== CELE_D1086.3 – T20D4.11-like domain-containing protein in Caenorhabditis elegans ==

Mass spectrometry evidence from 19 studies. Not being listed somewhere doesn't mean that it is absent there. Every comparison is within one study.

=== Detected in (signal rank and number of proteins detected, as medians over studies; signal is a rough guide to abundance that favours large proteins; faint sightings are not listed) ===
adult worm [no. 150 of 1900 (1 study)]
whole animal [no. 950 of 4700 (4 studies, 780 to 1800)]
whole body [no. 1100 of 4900 (6 studies, 700 to 1900)]
dauer larva [no. 1100 of 3100 (1 study)]
whole organism [no. 1600 of 4100 (6 studies, 390 to 3300)]
young adult [no. 3100 of 5400 (1 study)]

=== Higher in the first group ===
adult day 10 vs adult day 1, in single whole adult Caenorhabditis elegans worms: 27× (n=10)
adult day 5 vs adult day 1, in single whole adult Caenorhabditis elegans worms: 26× (n=11)
day 5 vs day 1 of adulthood, wild type, in whole adult C. elegans worms: 2.2× (n=4)
daf-2(e1370) vs wild type, both at day 15 of adulthood, in whole adult C. elegans worms: 1.6× (n=4)

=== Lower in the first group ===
mobility class C vs mobility class A, in single whole aged Caenorhabditis elegans worms: 2.6× (n=10)
mobility class C vs mobility class B, in single whole aged Caenorhabditis elegans worms: 2.8× (n=10)
vhl-1(ok161) mutant vs wild type, in young adult Caenorhabditis elegans worms: 4× (n=3)
rpn-6 RNAi vs empty vector RNAi, in whole day 5 adult Caenorhabditis elegans worms: quantified only in Vector RNAi (n=3)
200 µg/mL silica nanoparticles vs water mock control, in whole 4-day-old adult Caenorhabditis elegans EG1285 unc-47p::GFP GABAergic reporter worms: 1.7× (n=6)